Uncharacterized protein (CHLRE_07g340200v5) in Chlamydomonas reinhardtii

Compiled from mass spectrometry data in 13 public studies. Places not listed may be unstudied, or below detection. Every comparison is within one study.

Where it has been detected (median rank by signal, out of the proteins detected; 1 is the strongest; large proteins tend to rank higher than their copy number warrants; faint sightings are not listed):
- cultured cells | no. 330 of 2600 (11 studies, middle half 220 to 500)

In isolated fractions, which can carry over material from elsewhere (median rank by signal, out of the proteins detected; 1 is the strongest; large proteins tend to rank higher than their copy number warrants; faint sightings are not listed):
- thylakoids, BN-PAGE gel region | no. 41 of 820 (1 study)
- cultured cells, thylakoids | no. 130 of 2200 (1 study)
- cultured cells, membranes | no. 160 of 1800 (1 study)